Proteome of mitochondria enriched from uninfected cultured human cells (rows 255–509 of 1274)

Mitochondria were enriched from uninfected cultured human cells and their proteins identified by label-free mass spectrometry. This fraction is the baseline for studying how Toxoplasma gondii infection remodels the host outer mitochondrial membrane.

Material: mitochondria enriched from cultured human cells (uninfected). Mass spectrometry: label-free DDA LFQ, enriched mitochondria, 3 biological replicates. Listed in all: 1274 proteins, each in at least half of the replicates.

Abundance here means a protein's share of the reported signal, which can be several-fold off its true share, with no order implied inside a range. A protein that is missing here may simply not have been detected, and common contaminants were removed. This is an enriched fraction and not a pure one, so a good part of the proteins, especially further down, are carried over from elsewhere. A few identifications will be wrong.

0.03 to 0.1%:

| symbol | accession | description | annotated in |
| --- | --- | --- | --- |
| ABCB7 | O75027 | Iron-sulfur clusters transporter ABCB7, mitochondrial | mitochondrion |
| ACAA2 | P42765 | 3-ketoacyl-CoA thiolase, mitochondrial | mitochondrion |
| ACAD9 | Q9H845 | Complex I assembly factor ACAD9, mitochondrial | mitochondrion |
| ACO2 | Q99798 | Aconitate hydratase, mitochondrial | mitochondrion |
| ADAR | P55265 | Double-stranded RNA-specific adenosine deaminase | cytoplasm and nucleus |
| AGPS | O00116 | Alkyldihydroxyacetonephosphate synthase, peroxisomal | peroxisome |
| ALDH1B1 | P30837 | Aldehyde dehydrogenase X, mitochondrial | mitochondrion |
| ATP2A2 | P16615 | Sarcoplasmic/endoplasmic reticulum calcium ATPase 2 | endoplasmic reticulum and sarcoplasmic reticulum membrane |
| ATP5F1E | P56381 | ATP synthase F(1) complex subunit epsilon, mitochondrial | mitochondrion |
| ATP5IF1 | Q9UII2 | ATPase inhibitor, mitochondrial | mitochondrion |
| ATP5MF | P56134 | ATP synthase F(0) complex subunit f, mitochondrial | mitochondrion |
| BUD23 | O43709 | 18S rRNA (guanine-N(7))-methyltransferase | nucleus and nucleoplasm |
| C19orf53 | Q9UNZ5 | Leydig cell tumor 10 kDa protein homolog |  |
| C1QB | P02746 | Complement C1q subcomponent subunit B | secreted and cell surface |
| CCDC47 | Q96A33 | PAT complex subunit CCDC47 | endoplasmic reticulum and rough endoplasmic reticulum membrane |
| CCDC51 | Q96ER9 | Mitochondrial potassium channel | mitochondrion |
| CHCHD1 | Q96BP2 | Small ribosomal subunit protein mS37 | mitochondrion and nucleus |
| CHCHD6 | Q9BRQ6 | MICOS complex subunit MIC25 | mitochondrion |
| CISD1 | Q9NZ45 | CDGSH iron-sulfur domain-containing protein 1 | mitochondrion |
| CKMT1A | P12532 | Creatine kinase U-type, mitochondrial | mitochondrion |
| CLPX | O76031 | ATP-dependent clpX-like chaperone, mitochondrial | mitochondrion |
| CMSS1 | Q9BQ75 | Protein CMSS1 |  |
| COA6 | Q5JTJ3 | Cytochrome c oxidase assembly factor 6 homolog | mitochondrion |
| COA7 | Q96BR5 | Cytochrome c oxidase assembly factor 7 | mitochondrion |
| COQ8A | Q8NI60 | Atypical kinase COQ8A, mitochondrial | mitochondrion |
| COX7A2L | O14548 | Cytochrome c oxidase subunit 7A2-like, mitochondrial | mitochondrion |
| CPOX | P36551 | Oxygen-dependent coproporphyrinogen-III oxidase, mitochondrial | mitochondrion |
| CPT2 | P23786 | Carnitine O-palmitoyltransferase 2, mitochondrial | mitochondrion |
| CS | O75390 | Citrate synthase, mitochondrial | mitochondrion |
| CWF19L2 | Q2TBE0 | CWF19-like protein 2 |  |
| CYB5B | O43169 | Cytochrome b5 type B | mitochondrion |
| DDOST | P39656 | Dolichyl-diphosphooligosaccharide--protein glycosyltransferase 48 kDa subunit | endoplasmic reticulum |
| DDX28 | Q9NUL7 | Probable ATP-dependent RNA helicase DDX28 | nucleus and mitochondrion |
| DHODH | Q02127 | Dihydroorotate dehydrogenase (quinone), mitochondrial | mitochondrion |
| DLAT | P10515 | Dihydrolipoyllysine-residue acetyltransferase component of pyruvate dehydrogenase complex, mitochondrial | mitochondrion |
| DNAJA2 | O60884 | DnaJ homolog subfamily A member 2 | membrane |
| DNAJC19 | Q96DA6 | Mitochondrial import inner membrane translocase subunit TIM14 | mitochondrion |
| ECSIT | Q9BQ95 | Evolutionarily conserved signaling intermediate in Toll pathway, mitochondrial | cytoplasm and nucleus |
| EIF2S3/EIF2S3B | P41091 | Eukaryotic translation initiation factor 2 subunit 3 | cytoplasm and cytosol |
| ELAC2 | Q9BQ52 | Zinc phosphodiesterase ELAC protein 2 | mitochondrion and nucleus |
| EMD | P50402 | Emerin | nucleus |
| ERI1 | Q8IV48 | 3'-5' exoribonuclease 1 | cytoplasm and nucleus |
| ETFDH | Q16134 | Electron transfer flavoprotein-ubiquinone oxidoreductase, mitochondrial | mitochondrion |
| EXD2 | Q9NVH0 | Exonuclease 3'-5' domain-containing protein 2 | mitochondrion and nucleus |
| FAM32A | Q9Y421 | Protein FAM32A | nucleus |
| FAU | P62861 | Ubiquitin-like FUBI-ribosomal protein eS30 fusion protein | cytoplasm and nucleus |
| FECH | P22830 | Ferrochelatase, mitochondrial | mitochondrion |
| FH | P07954 | Fumarate hydratase, mitochondrial | mitochondrion and cytoplasm |
| FIP1L1 | Q6UN15 | Pre-mRNA 3'-end-processing factor FIP1 | nucleus |
| FKBP8 | Q14318 | Peptidyl-prolyl cis-trans isomerase FKBP8 | mitochondrion |
| FUNDC2 | Q9BWH2 | FUN14 domain-containing protein 2 | mitochondrion and nucleus |
| GADD45GIP1 | Q8TAE8 | Large ribosomal subunit protein mL64 | mitochondrion and nucleus |
| GANAB | Q14697 | Neutral alpha-glucosidase AB | endoplasmic reticulum and Golgi |
| GATC | O43716 | Glutamyl-tRNA(Gln) amidotransferase subunit C, mitochondrial | mitochondrion |
| GFM1 | Q96RP9 | Elongation factor G, mitochondrial | mitochondrion |
| GTPBP10 | A4D1E9 | GTP-binding protein 10 | nucleus and nucleolus |
| GTPBP6 | O43824 | Putative GTP-binding protein 6 |  |
| H0YC42 | H0YC42 | Tumor protein D52 |  |
| H1-4 | P10412 | Histone H1.4 | nucleus and chromosome |
| H2AC18/H2AC20 | Q6FI13 | Histone H2A type 2-A | nucleus and chromosome |
| H2AZ2/H2AZ1 | Q71UI9 | Histone H2A.V | nucleus and chromosome |
| H3C1/H3-4/H3-5 | P68431 | Histone H3.1 | nucleus and chromosome |
| HADH | Q16836 | Hydroxyacyl-coenzyme A dehydrogenase, mitochondrial | mitochondrion |
| HDHD5 | Q9BXW7 | Haloacid dehalogenase-like hydrolase domain-containing 5 |  |
| HK2 | P52789 | Hexokinase-2 | mitochondrion and cytoplasm |
| HNRNPC | P07910 | Heterogeneous nuclear ribonucleoproteins C1/C2 | nucleus |
| HNRNPM | P52272 | Heterogeneous nuclear ribonucleoprotein M | nucleus and nucleolus |
| HNRNPU | Q00839 | Heterogeneous nuclear ribonucleoprotein U | nucleus and chromosome |
| HSD17B4 | P51659 | Peroxisomal multifunctional enzyme type 2 | peroxisome |
| HSDL2 | Q6YN16 | Hydroxysteroid dehydrogenase-like protein 2 | peroxisome and mitochondrion |
| HSP90AB1 | P08238 | Heat shock protein HSP 90-beta | cytoplasm and melanosome |
| HYOU1 | Q9Y4L1 | Hypoxia up-regulated protein 1 | endoplasmic reticulum |
| IARS2 | Q9NSE4 | Isoleucine--tRNA ligase, mitochondrial | mitochondrion |
| IDH2 | P48735 | Isocitrate dehydrogenase [NADP], mitochondrial | mitochondrion |
| IDH3G | P51553 | Isocitrate dehydrogenase [NAD] subunit gamma, mitochondrial | mitochondrion |
| IRS4 | O14654 | Insulin receptor substrate 4 | cell membrane |
| KTN1 | Q86UP2 | Kinectin | endoplasmic reticulum |
| LAP3 | P28838 | Cytosol aminopeptidase | cytoplasm |
| LARP4 | Q71RC2 | La-related protein 4 | cytoplasm and stress granule |
| LONP1 | P36776 | Lon protease homolog, mitochondrial | mitochondrion |
| MAP7D3 | Q8IWC1 | MAP7 domain-containing protein 3 | cytoplasm and cytoskeleton |
| MAZ | P56270 | Myc-associated zinc finger protein | nucleus |
| MCAT | Q8IVS2 | Malonyl-CoA-acyl carrier protein transacylase, mitochondrial | mitochondrion |
| MCCC2 | Q9HCC0 | Methylcrotonoyl-CoA carboxylase beta chain, mitochondrial | mitochondrion |
| MFN2 | O95140 | Mitofusin-2 | mitochondrion |
| MICOS10 | Q5TGZ0 | MICOS complex subunit MIC10 | mitochondrion |
| MIEF1 | L0R8F8 | Mitochondrial ribosome and complex I assembly factor AltMIEF1 | mitochondrion |
| MORF4L2 | Q15014 | Mortality factor 4-like protein 2 | nucleus |
| MRPL1 | Q9BYD6 | Large ribosomal subunit protein uL1m | mitochondrion |
| MRPL10 | Q7Z7H8 | Large ribosomal subunit protein uL10m | mitochondrion |
| MRPL18 | Q9H0U6 | Large ribosomal subunit protein uL18m | mitochondrion |
| MRPL19 | P49406 | Large ribosomal subunit protein bL19m | mitochondrion |
| MRPL21 | Q7Z2W9 | Large ribosomal subunit protein bL21m | mitochondrion |
| MRPL23 | Q16540 | Large ribosomal subunit protein uL23m | mitochondrion |
| MRPL24 | Q96A35 | Large ribosomal subunit protein uL24m | mitochondrion |
| MRPL27 | Q9P0M9 | Large ribosomal subunit protein bL27m | mitochondrion |
| MRPL28 | Q13084 | Large ribosomal subunit protein bL28m | mitochondrion |
| MRPL30 | Q8TCC3 | Large ribosomal subunit protein uL30m | mitochondrion |
| MRPL33 | O75394 | Large ribosomal subunit protein bL33m | mitochondrion |
| MRPL35 | Q9NZE8 | Large ribosomal subunit protein bL35m | mitochondrion |
| MRPL37 | Q9BZE1 | Large ribosomal subunit protein mL37 | mitochondrion |
| MRPL38 | Q96DV4 | Large ribosomal subunit protein mL38 | mitochondrion |
| MRPL4 | Q9BYD3 | Large ribosomal subunit protein uL4m | mitochondrion |
| MRPL41 | Q8IXM3 | Large ribosomal subunit protein mL41 | mitochondrion |
| MRPL42 | Q9Y6G3 | Large ribosomal subunit protein mL42 | mitochondrion |
| MRPL44 | Q9H9J2 | Large ribosomal subunit protein mL44 | mitochondrion |
| MRPL47 | Q9HD33 | Large ribosomal subunit protein uL29m | mitochondrion |
| MRPL48 | Q96GC5 | Large ribosomal subunit protein mL48 | mitochondrion |
| MRPL50 | Q8N5N7 | Large ribosomal subunit protein mL50 | mitochondrion |
| MRPL51 | Q4U2R6 | Large ribosomal subunit protein mL51 | mitochondrion |
| MRPL53 | Q96EL3 | Large ribosomal subunit protein mL53 | mitochondrion |
| MRPL57 | Q9BQC6 | Large ribosomal subunit protein mL63 | mitochondrion |
| MRPL58 | Q14197 | Large ribosomal subunit protein mL62 | mitochondrion |
| MRPL9 | Q9BYD2 | Large ribosomal subunit protein bL9m | mitochondrion |
| MRPS10 | P82664 | Small ribosomal subunit protein uS10m | mitochondrion |
| MRPS12 | O15235 | Small ribosomal subunit protein uS12m | mitochondrion |
| MRPS14 | O60783 | Small ribosomal subunit protein uS14m | mitochondrion |
| MRPS18A | Q9NVS2 | Large ribosomal subunit protein mL66 | mitochondrion |
| MRPS18B | Q9Y676 | Small ribosomal subunit protein mS40 | mitochondrion |
| MRPS2 | Q9Y399 | Small ribosomal subunit protein uS2m | mitochondrion |
| MRPS21 | P82921 | Small ribosomal subunit protein bS21m | mitochondrion |
| MRPS25 | P82663 | Small ribosomal subunit protein mS25 | mitochondrion |
| MRPS26 | Q9BYN8 | Small ribosomal subunit protein mS26 | mitochondrion |
| MRPS27 | Q92552 | Small ribosomal subunit protein mS27 | cytoplasm and mitochondrion |
| MRPS28 | Q9Y2Q9 | Small ribosomal subunit protein bS1m | mitochondrion |
| MRPS33 | Q9Y291 | Small ribosomal subunit protein mS33 | mitochondrion |
| MRPS35 | P82673 | Small ribosomal subunit protein mS35 | mitochondrion |
| MRPS5 | P82675 | Small ribosomal subunit protein uS5m | mitochondrion |
| MRPS6 | P82932 | Small ribosomal subunit protein bS6m | mitochondrion |
| MTDH | Q86UE4 | Protein LYRIC | endoplasmic reticulum and nucleus |
| MTX1 | Q13505 | Metaxin-1 | membrane and mitochondrion |
| NCL | P19338 | Nucleolin | nucleus and nucleolus |
| NDUFA9 | Q16795 | NADH dehydrogenase [ubiquinone] 1 alpha subcomplex subunit 9, mitochondrial | mitochondrion |
| NDUFAF3 | Q9BU61 | NADH dehydrogenase [ubiquinone] 1 alpha subcomplex assembly factor 3 | nucleus and mitochondrion |
| NDUFB11 | Q9NX14 | NADH dehydrogenase [ubiquinone] 1 beta subcomplex subunit 11, mitochondrial | mitochondrion |
| NDUFB3 | O43676 | NADH dehydrogenase [ubiquinone] 1 beta subcomplex subunit 3 | mitochondrion |
| NDUFB7 | P17568 | NADH dehydrogenase [ubiquinone] 1 beta subcomplex subunit 7 | mitochondrion |
| NDUFC2/NDUFC2-KCTD14 | O95298 | NADH dehydrogenase [ubiquinone] 1 subunit C2 | mitochondrion |
| NDUFS4 | O43181 | NADH dehydrogenase [ubiquinone] iron-sulfur protein 4, mitochondrial | mitochondrion |
| NDUFS6 | O75380 | NADH dehydrogenase [ubiquinone] iron-sulfur protein 6, mitochondrial | mitochondrion |
| NDUFV2 | P19404 | NADH dehydrogenase [ubiquinone] flavoprotein 2, mitochondrial | mitochondrion |
| NFS1 | Q9Y697 | Cysteine desulfurase | mitochondrion and cytoplasm |
| NIPSNAP1 | Q9BPW8 | Protein NipSnap homolog 1 | mitochondrion |
| NOA1 | Q8NC60 | Nitric oxide-associated protein 1 | mitochondrion |
| NPM1 | P06748 | Nucleophosmin | nucleus and nucleolus |
| NSUN5 | Q96P11 | 28S rRNA (cytosine-C(5))-methyltransferase | nucleus and nucleolus |
| NT5C3A | Q9H0P0 | Cytosolic 5'-nucleotidase 3A | cytoplasm and endoplasmic reticulum |
| P4HB | P07237 | Protein disulfide-isomerase | endoplasmic reticulum and melanosome |
| PABPC4 | Q13310 | Polyadenylate-binding protein 4 | cytoplasm |
| PARP2 | Q9UGN5 | Poly [ADP-ribose] polymerase 2 | nucleus and chromosome |
| PDE12 | Q6L8Q7 | 2',5'-phosphodiesterase 12 | mitochondrion |
| PDHA1 | P08559 | Pyruvate dehydrogenase E1 component subunit alpha, somatic form, mitochondrial | mitochondrion |
| PDIA3 | P30101 | Protein disulfide-isomerase A3 | endoplasmic reticulum and melanosome |
| PDIA6 | Q15084 | Protein disulfide-isomerase A6 | endoplasmic reticulum and cell membrane |
| PITRM1 | Q5JRX3 | Presequence protease, mitochondrial | mitochondrion |
| PMPCA | Q10713 | Mitochondrial-processing peptidase subunit alpha | mitochondrion |
| PNPT1 | Q8TCS8 | Polyribonucleotide nucleotidyltransferase 1, mitochondrial | cytoplasm and mitochondrion |
| POLRMT | O00411 | DNA-directed RNA polymerase, mitochondrial | mitochondrion |
| PPIB | P23284 | Peptidyl-prolyl cis-trans isomerase B | virion and endoplasmic reticulum |
| PRC1 | O43663 | Protein regulator of cytokinesis 1 | nucleus and cytoplasm |
| PRKAR2A | P13861 | cAMP-dependent protein kinase type II-alpha regulatory subunit | cytoplasm and cell membrane |
| PRMT5 | O14744 | Protein arginine N-methyltransferase 5 | cytoplasm and nucleus |
| PTCD1 | O75127 | Pentatricopeptide repeat-containing protein 1, mitochondrial | mitochondrion |
| PTCD3 | Q96EY7 | Small ribosomal subunit protein mS39 | mitochondrion |
| PTGES2 | Q9H7Z7 | Prostaglandin E synthase 2 | Golgi and cytoplasm |
| PTRH2 | Q9Y3E5 | Peptidyl-tRNA hydrolase 2, mitochondrial | mitochondrion |
| RAB11B | Q15907 | Ras-related protein Rab-11B | recycling endosome membrane and cytoplasmic vesicle |
| RAB7A | P51149 | Ras-related protein Rab-7a | cytoplasmic vesicle and phagosome membrane |
| RACK1 | P63244 | Small ribosomal subunit protein RACK1 | cell membrane and cytoplasm |
| RCC1L | Q96I51 | RCC1-like G exchanging factor-like protein | mitochondrion |
| RCC2 | Q9P258 | Protein RCC2 | nucleus and nucleolus |
| RDH13 | Q8NBN7 | Retinol dehydrogenase 13 | mitochondrion |
| RHOT2 | Q8IXI1 | Mitochondrial Rho GTPase 2 | mitochondrion |
| RIOK1 | Q9BRS2 | Serine/threonine-protein kinase RIO1 | cytoplasm and cytosol |
| RMDN3 | Q96TC7 | Regulator of microtubule dynamics protein 3 | mitochondrion and cytoplasm |
| RPL10A | P62906 | Large ribosomal subunit protein uL1 | cytoplasm |
| RPL12 | P30050 | Large ribosomal subunit protein uL11 | cytoplasm |
| RPL13A | P40429 | Large ribosomal subunit protein uL13 | cytoplasm |
| RPL15 | P61313 | Large ribosomal subunit protein eL15 | cytoplasm |
| RPL18 | Q07020 | Large ribosomal subunit protein eL18 | cytoplasm and cytosol |
| RPL19 | P84098 | Large ribosomal subunit protein eL19 | cytoplasm |
| RPL23A | P62750 | Large ribosomal subunit protein uL23 | cytoplasm and nucleus |
| RPL24 | P83731 | Large ribosomal subunit protein eL24 | cytoplasm |
| RPL28 | P46779 | Large ribosomal subunit protein eL28 | cytoplasm |
| RPL29 | P47914 | Large ribosomal subunit protein eL29 | cytoplasm |
| RPL32 | P62910 | Large ribosomal subunit protein eL32 | cytoplasm |
| RPL34 | P49207 | Large ribosomal subunit protein eL34 | cytoplasm and cytosol |
| RPL35 | P42766 | Large ribosomal subunit protein uL29 | cytoplasm |
| RPL35A | P18077 | Large ribosomal subunit protein eL33 | cytoplasm |
| RPL36 | Q9Y3U8 | Large ribosomal subunit protein eL36 | cytoplasm and cytosol |
| RPL37A | P61513 | Large ribosomal subunit protein eL43 | cytoplasm |
| RPL5 | P46777 | Large ribosomal subunit protein uL18 | cytoplasm and nucleus |
| RPLP0 | P05388 | Large ribosomal subunit protein uL10 | nucleus and cytoplasm |
| RPLP1 | P05386 | Large ribosomal subunit protein P1 |  |
| RPLP2 | P05387 | Large ribosomal subunit protein P2 |  |
| RPS15 | P62841 | Small ribosomal subunit protein uS19 | cytoplasm |
| RPS15A | P62244 | Small ribosomal subunit protein uS8 | cytoplasm and nucleus |
| RPS23 | P62266 | Small ribosomal subunit protein uS12 | cytoplasm and cytosol |
| RPS24 | P62847 | Small ribosomal subunit protein eS24 | cytoplasm and nucleus |
| RPS26/RPS26P11 | P62854 | Small ribosomal subunit protein eS26 | cytoplasm and cytosol |
| RPS27A | P62979 | Ubiquitin-ribosomal protein eS31 fusion protein | cytoplasm and nucleus |
| RPS29 | P62273 | Small ribosomal subunit protein uS14 | cytoplasm and cytosol |
| RPUSD3 | Q6P087 | Mitochondrial mRNA pseudouridine synthase RPUSD3 | mitochondrion |
| RPUSD4 | Q96CM3 | Pseudouridylate synthase RPUSD4, mitochondrial | mitochondrion and nucleus |
| SCO1 | O75880 | Protein SCO1 homolog, mitochondrial | mitochondrion |
| SCO2 | O43819 | Protein SCO2 homolog, mitochondrial | mitochondrion |
| SERPINH1 | P50454 | Serpin H1 | endoplasmic reticulum |
| SLC25A1 | P53007 | Tricarboxylate transport protein, mitochondrial | mitochondrion |
| SLC25A22 | Q9H936 | Mitochondrial glutamate carrier 1 | mitochondrion |
| SLC25A4 | P12235 | ADP/ATP translocase 1 | mitochondrion and membrane |
| SND1 | Q7KZF4 | Staphylococcal nuclease domain-containing protein 1 | cytoplasm and nucleus |
| SRPRB | Q9Y5M8 | Signal recognition particle receptor subunit beta | endoplasmic reticulum |
| SSR4 | P51571 | Translocon-associated protein subunit delta | endoplasmic reticulum |
| SUCLA2 | Q9P2R7 | Succinate--CoA ligase [ADP-forming] subunit beta, mitochondrial | mitochondrion |
| SUCLG1 | P53597 | Succinate--CoA ligase [ADP/GDP-forming] subunit alpha, mitochondrial | mitochondrion |
| SUCLG2 | Q96I99 | Succinate--CoA ligase [GDP-forming] subunit beta, mitochondrial | mitochondrion |
| TACO1 | Q9BSH4 | Translational activator of cytochrome c oxidase 1 | mitochondrion |
| TCOF1 | Q13428 | Treacle protein | nucleus and nucleolus |
| TDRKH | Q9Y2W6 | Tudor and KH domain-containing protein | cytoplasm and mitochondrion |
| TFB1M | Q8WVM0 | Dimethyladenosine transferase 1, mitochondrial | mitochondrion |
| TIMM10 | P62072 | Mitochondrial import inner membrane translocase subunit Tim10 | mitochondrion |
| TIMM13 | Q9Y5L4 | Mitochondrial import inner membrane translocase subunit Tim13 | mitochondrion |
| TIMM23/TIMM23B | O14925 | Mitochondrial import inner membrane translocase subunit Tim23 | mitochondrion |
| TIMM29 | Q9BSF4 | Mitochondrial import inner membrane translocase subunit Tim29 | mitochondrion |
| TIMM8A | O60220 | Mitochondrial import inner membrane translocase subunit Tim8 A | mitochondrion |
| TIMM8B | Q9Y5J9 | Mitochondrial import inner membrane translocase subunit Tim8 B | mitochondrion |
| TIMM9 | Q9Y5J7 | Mitochondrial import inner membrane translocase subunit Tim9 | mitochondrion |
| TIMMDC1 | Q9NPL8 | Complex I assembly factor TIMMDC1, mitochondrial | mitochondrion |
| TMEM256 | Q8N2U0 | Transmembrane protein 256 | membrane |
| TOMM7 | Q9P0U1 | Mitochondrial import receptor subunit TOM7 homolog | mitochondrion |
| TRIM21 | P19474 | E3 ubiquitin-protein ligase TRIM21 | cytoplasm and cytoplasmic vesicle |
| TSFM | P43897 | Elongation factor Ts, mitochondrial | mitochondrion |
| TSR1 | Q2NL82 | Pre-rRNA-processing protein TSR1 homolog | nucleus and nucleolus |
| TUBB4B | P68371 | Tubulin beta-4B chain | cytoplasm and cytoskeleton |
| UBA52 | P62987 | Ubiquitin-ribosomal protein eL40 fusion protein | cytoplasm and nucleus |
| UPF3B | Q9BZI7 | Regulator of nonsense transcripts 3B | nucleus and cytoplasm |
| UQCC2 | Q9BRT2 | Ubiquinol-cytochrome c reductase complex assembly factor 2 | mitochondrion |
| VAPA | Q9P0L0 | Vesicle-associated membrane protein-associated protein A | endoplasmic reticulum and cell membrane |
| VAPB | O95292 | Vesicle-associated membrane protein-associated protein B/C | endoplasmic reticulum |
| VCP | P55072 | Transitional endoplasmic reticulum ATPase | cytoplasm and cytosol |
| XRCC6 | P12956 | X-ray repair cross-complementing protein 6 | nucleus and chromosome |

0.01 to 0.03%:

| gene name | accession | protein | annotated in |
| --- | --- | --- | --- |
| DLST | P36957 | Dihydrolipoyllysine-residue succinyltransferase component of 2-oxoglutarate dehydrogenase complex, mitochondrial | mitochondrion and nucleus |
| ERLIN2 | O94905 | Erlin-2 | endoplasmic reticulum |
| GATD3 | H7C2G3 | Glutamine amidotransferase class 1 domain containing 3 |  |
| HIGD2A | Q9BW72 | HIG1 domain family member 2A, mitochondrial | mitochondrion |
| LUC7L2 | A0A0A6YYJ8 | Luc7-like protein |  |
| MTPAP | Q9NVV4 | Poly(A) RNA polymerase, mitochondrial | cytoplasm and mitochondrion |
| NDUFA1 | O15239 | NADH dehydrogenase [ubiquinone] 1 alpha subcomplex subunit 1 | mitochondrion |
| NDUFAF1 | Q9Y375 | Complex I intermediate-associated protein 30, mitochondrial | mitochondrion |
| PMPCB | O75439 | Mitochondrial-processing peptidase subunit beta | mitochondrion |
| RBM39 | Q14498 | RNA-binding protein 39 | nucleus |
| ROMO1 | P60602 | Reactive oxygen species modulator 1 | mitochondrion |
| TARS2 | Q9BW92 | Threonine--tRNA ligase, mitochondrial | mitochondrion |
| TBL2 | Q9Y4P3 | Transducin beta-like protein 2 |  |
| YBX1 | P67809 | Y-box-binding protein 1 | cytoplasm and nucleus |